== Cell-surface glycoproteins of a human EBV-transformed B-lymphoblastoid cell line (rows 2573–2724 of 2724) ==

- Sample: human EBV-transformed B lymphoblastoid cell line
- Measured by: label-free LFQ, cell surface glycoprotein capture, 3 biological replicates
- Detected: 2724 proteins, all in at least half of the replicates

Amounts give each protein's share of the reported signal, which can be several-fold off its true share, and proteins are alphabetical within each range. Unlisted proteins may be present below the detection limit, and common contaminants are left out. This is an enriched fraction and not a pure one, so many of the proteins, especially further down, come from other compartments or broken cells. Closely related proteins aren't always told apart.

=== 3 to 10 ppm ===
- ACOX1 (Peroxisomal acyl-coenzyme A oxidase 1)  usual location: peroxisome
- ACSF3 (Malonate--CoA ligase ACSF3, mitochondrial)  usual location: mitochondrion
- ADAM15 (Disintegrin and metalloproteinase domain-containing protein 15)  usual location: endomembrane system and cell junction
- AHNAK (Neuroblast differentiation-associated protein AHNAK)  usual location: nucleus
- ALDH6A1 (Methylmalonate-semialdehyde/malonate-semialdehyde dehydrogenase [acylating], mitochondrial)  usual location: mitochondrion
- ALG3 (Dol-P-Man:Man(5)GlcNAc(2)-PP-Dol alpha-1,3-mannosyltransferase)  usual location: endoplasmic reticulum
- ARAP1 (Arf-GAP with Rho-GAP domain, ANK repeat and PH domain-containing protein 1)  usual location: cytoplasm and Golgi
- ARFGAP2 (ADP-ribosylation factor GTPase-activating protein 2)  usual location: cytoplasm and Golgi
- BASP1 (Brain acid soluble protein 1)  usual location: cell membrane and cell projection
- BID (BH3-interacting domain death agonist)  usual location: cytoplasm and mitochondrion
- BRAT1 (Integrator complex assembly factor BRAT1)  usual location: nucleus and cytoplasm
- BUD31 (Protein BUD31 homolog)  usual location: nucleus
- C17orf75 (Protein Njmu-R1)  usual location: Golgi and cytoplasmic vesicle
- CAMK2G (Calcium/calmodulin-dependent protein kinase type II subunit gamma)  usual location: sarcoplasmic reticulum membrane
- CARS2 (Probable cysteine--tRNA ligase, mitochondrial)  usual location: mitochondrion
- CDC20 (Cell division cycle protein 20 homolog)  usual location: cytoplasm and cytoskeleton
- CDC45 (Cell division control protein 45 homolog)  usual location: nucleus and chromosome
- CNOT10 (CCR4-NOT transcription complex subunit 10)  usual location: cytoplasm and nucleus
- CNOT2 (CCR4-NOT transcription complex subunit 2)  usual location: cytoplasm and nucleus
- CUL2 (Cullin-2)  usual location: nucleus
- CYCS (Cytochrome c)  usual location: mitochondrion
- DHX36 (ATP-dependent DNA/RNA helicase DHX36)  usual location: nucleus and cytoplasm
- DMAP1 (DNA methyltransferase 1-associated protein 1)  usual location: nucleus and cytoplasm
- DRG2 (Developmentally-regulated GTP-binding protein 2)  usual location: nucleus and cytoplasm
- DYM (Dymeclin)  usual location: cytoplasm and Golgi
- EEFSEC (Selenocysteine-specific elongation factor)  usual location: cytoplasm and nucleus
- EHMT1 (Histone-lysine N-methyltransferase EHMT1)  usual location: nucleus and chromosome
- ELOVL1 (Very long chain fatty acid elongase 1)  usual location: endoplasmic reticulum
- EP300 (Histone acetyltransferase p300)  usual location: cytoplasm and nucleus
- EPHB3 (Ephrin type-B receptor 3)  usual location: cell membrane and cell projection
- ETF1 (Eukaryotic peptide chain release factor subunit 1)  usual location: cytoplasm
- EXOC5 (Exocyst complex component 5)  usual location: cytoplasm and midbody
- FHOD1 (FH1/FH2 domain-containing protein 1)  usual location: cytoplasm and cytoskeleton
- FLAD1 (FAD synthase)  usual location: mitochondrion and cytoplasm
- FRMD4A (FERM domain-containing protein 4A)  usual location: cytoplasm and cytoskeleton
- GBA1 (Lysosomal acid glucosylceramidase)  usual location: lysosome
- GFM2 (Ribosome-releasing factor 2, mitochondrial)  usual location: mitochondrion
- GIMAP6 (GTPase IMAP family member 6)  usual location: cytoplasm and cytosol
- GOLGA2 (Golgin subfamily A member 2)  usual location: Golgi and endoplasmic reticulum
- GOLGB1 (Golgin subfamily B member 1)  usual location: Golgi
- GORASP2 (Golgi reassembly-stacking protein 2)  usual location: Golgi and endoplasmic reticulum
- GPHN (Gephyrin)  usual location: postsynaptic cell membrane and cell membrane
- GTPBP10 (GTP-binding protein 10)  usual location: nucleus and nucleolus
- GTPBP6 (Putative GTP-binding protein 6)
- HDDC2 (5'-deoxynucleotidase HDDC2)
- HIBADH (3-hydroxyisobutyrate dehydrogenase, mitochondrial)  usual location: mitochondrion
- INO80 (Chromatin-remodeling ATPase INO80)  usual location: cytoplasm and nucleus
- INTS8 (Integrator complex subunit 8)  usual location: nucleus and chromosome
- KIF11 (Kinesin-like protein KIF11)  usual location: cytoplasm and cytoskeleton
- LANCL2 (LanC-like protein 2)  usual location: nucleus and cytoplasm
- LARP4B (La-related protein 4B)  usual location: cytoplasm and cytosol
- LASP1 (LIM and SH3 domain protein 1)  usual location: cytoplasm and cell cortex
- LRRC58 (Leucine-rich repeat-containing protein 58)
- LRTM2 (Leucine-rich repeat and transmembrane domain-containing protein 2)  usual location: membrane
- LSG1 (Large subunit GTPase 1 homolog)  usual location: cytoplasm and endoplasmic reticulum
- LSR (Lipolysis-stimulated lipoprotein receptor)  usual location: cell membrane and cell junction
- MAGED2 (Melanoma-associated antigen D2)
- METTL17 (Ribosome assembly protein METTL17, mitochondrial)  usual location: mitochondrion
- MFAP1 (Microfibrillar-associated protein 1)  usual location: nucleus
- NACC1 (Nucleus accumbens-associated protein 1)  usual location: nucleus and cytoplasm
- NAPA (Alpha-soluble NSF attachment protein)  usual location: cell membrane
- NF1 (Neurofibromin)  usual location: nucleus and nucleolus
- NFS1 (Cysteine desulfurase)  usual location: mitochondrion and cytoplasm
- NRBP1 (Nuclear receptor-binding protein)  usual location: cytoplasm and cell cortex
- PACS1 (Phosphofurin acidic cluster sorting protein 1)  usual location: Golgi
- PALS2 (Protein PALS2)  usual location: membrane
- PANK4 (4'-phosphopantetheine phosphatase)  usual location: cytoplasm
- PARN (Poly(A)-specific ribonuclease PARN)  usual location: nucleus and cytoplasm
- PHF14 (PHD finger protein 14)  usual location: nucleus and chromosome
- PHF3 (PHD finger protein 3)
- PIGB (GPI alpha-1,2-mannosyltransferase 3)  usual location: endoplasmic reticulum
- PIK3C3 (Phosphatidylinositol 3-kinase catalytic subunit type 3)  usual location: midbody and late endosome
- PLD1 (Phospholipase D1)  usual location: cytoplasm and perinuclear region
- PMS2 (Mismatch repair endonuclease PMS2)  usual location: nucleus
- PODXL (Podocalyxin)  usual location: apical cell membrane and cell projection
- POLA1 (DNA polymerase alpha catalytic subunit)  usual location: nucleus and cytoplasm
- PPAT (Amidophosphoribosyltransferase)
- PPP4R3B (Serine/threonine-protein phosphatase 4 regulatory subunit 3B)  usual location: cytoplasm and cytoskeleton
- PRKCH (Protein kinase C eta type)  usual location: cytoplasm
- PTGER4 (Prostaglandin E2 receptor EP4 subtype)  usual location: cell membrane
- RAB5B (Ras-related protein Rab-5B)  usual location: cell membrane and early endosome membrane
- RAB8B (Ras-related protein Rab-8B)  usual location: cell membrane and cytoplasmic vesicle
- RBM28 (RNA-binding protein 28)  usual location: nucleus and nucleolus
- RPL37 (Large ribosomal subunit protein eL37)  usual location: cytoplasm
- RRP9 (U3 small nucleolar RNA-interacting protein 2)  usual location: nucleus and nucleolus
- RUFY1 (RUN and FYVE domain-containing protein 1)  usual location: early endosome membrane
- SDC4 (Syndecan-4)  usual location: membrane and secreted
- SEC24B (Protein transport protein Sec24B)  usual location: cytoplasmic vesicle and copii-coated vesicle membrane
- SLC38A10 (Solute carrier family 38 member 10)  usual location: membrane
- SLTM (SAFB-like transcription modulator)  usual location: nucleus
- SP140/SP140L (Nuclear body protein SP140)  usual location: nucleus and pml body
- SRR (Serine racemase)
- STAT6 (Signal transducer and activator of transcription 6)  usual location: cytoplasm and nucleus
- STX18 (Syntaxin-18)  usual location: endoplasmic reticulum and Golgi
- STX4 (Syntaxin-4)  usual location: cell membrane and cell projection
- TAOK3 (Serine/threonine-protein kinase TAO3)  usual location: cytoplasm and cell membrane
- TNIK (TRAF2 and NCK-interacting protein kinase)  usual location: nucleus and cytoplasm
- UBAC2 (Ubiquitin-associated domain-containing protein 2)  usual location: endoplasmic reticulum
- USP11 (Ubiquitin carboxyl-terminal hydrolase 11)  usual location: nucleus and cytoplasm
- USP3 (Ubiquitin carboxyl-terminal hydrolase 3)  usual location: nucleus and cytoplasm
- UTP4 (U3 small nucleolar RNA-associated protein 4 homolog)  usual location: nucleus and nucleolus
- WDR91 (WD repeat-containing protein 91)  usual location: early endosome membrane and late endosome membrane
- XRCC1 (DNA repair protein XRCC1)  usual location: nucleus and chromosome
- ZC3H14 (Zinc finger CCCH domain-containing protein 14)  usual location: nucleus and cytoplasm
- ZFP91 (E3 ubiquitin-protein ligase ZFP91)  usual location: nucleus
- ZMYM2 (Zinc finger MYM-type protein 2)  usual location: nucleus
- ZNF217 (Zinc finger protein 217)  usual location: nucleus
- ZNF3 (Zinc finger protein 3)  usual location: nucleus
- ZNF316 (Zinc finger protein 316)  usual location: nucleus
- ZNF512B (Zinc finger protein 512B)  usual location: nucleus
- ZNF579 (Zinc finger protein 579)  usual location: nucleus
- ZNF592 (Zinc finger protein 592)  usual location: nucleus

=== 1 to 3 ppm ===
- ADK (Adenosine kinase)  usual location: nucleus and cytoplasm
- ANKFY1 (Rabankyrin-5)  usual location: cytoplasm and endosome membrane
- ANKHD1/ANKRD17 (Ankyrin repeat and KH domain-containing protein 1)  usual location: cytoplasm
- ARG1 (Arginase-1)  usual location: cytoplasm and cytoplasmic granule
- BRD1 (Bromodomain-containing protein 1)  usual location: nucleus and chromosome
- CCDC28A (Coiled-coil domain-containing protein 28A)
- CLCN7 (H(+)/Cl(-) exchange transporter 7)  usual location: lysosome
- CSTF3 (Cleavage stimulation factor subunit 3)  usual location: nucleus
- CTSH (Pro-cathepsin H)  usual location: lysosome
- GALNT10 (Polypeptide N-acetylgalactosaminyltransferase 10)  usual location: Golgi
- GOLGA3 (Golgin subfamily A member 3)  usual location: cytoplasm and Golgi
- HPS6 (BLOC-2 complex member HPS6)  usual location: microsome membrane and cytoplasm
- IL2RA (Interleukin-2 receptor subunit alpha)  usual location: membrane
- KIF13B (Kinesin-like protein KIF13B)  usual location: cytoplasm and cytoskeleton
- KRI1 (Protein KRI1 homolog)
- LEMD3 (Inner nuclear membrane protein Man1)  usual location: nucleus
- MAPK14 (Mitogen-activated protein kinase 14)  usual location: cytoplasm and nucleus
- MAVS (Mitochondrial antiviral-signaling protein)  usual location: mitochondrion and peroxisome
- MBD1 (Methyl-CpG-binding domain protein 1)  usual location: nucleus and chromosome
- MBLAC2 (Acyl-coenzyme A thioesterase MBLAC2)  usual location: endoplasmic reticulum and cell membrane
- MEF2D (Myocyte-specific enhancer factor 2D)  usual location: nucleus
- MFN1 (Mitofusin-1)  usual location: mitochondrion and cytoplasm
- NOL8 (Nucleolar protein 8)  usual location: nucleus and nucleolus
- NSD3 (Histone-lysine N-methyltransferase NSD3)  usual location: nucleus and chromosome
- NT5C2 (Cytosolic purine 5'-nucleotidase)  usual location: cytoplasm and cytosol
- NVL (Nuclear valosin-containing protein-like)  usual location: nucleus and nucleoplasm
- PARP14 (Protein mono-ADP-ribosyltransferase PARP14)  usual location: nucleus and cytoplasm
- POGLUT3 (Protein O-glucosyltransferase 3)  usual location: endoplasmic reticulum
- RABGAP1L (Rab GTPase-activating protein 1-like)  usual location: cytoplasmic vesicle and early endosome
- RAPGEF1 (Rap guanine nucleotide exchange factor 1)  usual location: early endosome
- SIGLEC5 (Sialic acid-binding Ig-like lectin 5)  usual location: membrane
- SINHCAF (SIN3-HDAC complex-associated factor)  usual location: nucleus
- SLC37A4 (Glucose-6-phosphate exchanger SLC37A4)  usual location: endoplasmic reticulum
- SPG11 (Spatacsin)  usual location: cytoplasm and cytosol
- TMEM9 (Proton-transporting V-type ATPase complex assembly regulator TMEM9)  usual location: lysosome and late endosome membrane
- TOR1AIP2 (Torsin-1A-interacting protein 2)  usual location: endoplasmic reticulum and nucleus
- TUBGCP4 (Gamma-tubulin complex component 4)  usual location: cytoplasm and cytoskeleton
- USP48 (Ubiquitin carboxyl-terminal hydrolase 48)  usual location: cytoplasm and nucleus
- UTP14A/UTP14C (U3 small nucleolar RNA-associated protein 14 homolog A)  usual location: nucleus and nucleolus
- ZNF770 (Zinc finger protein 770)  usual location: nucleus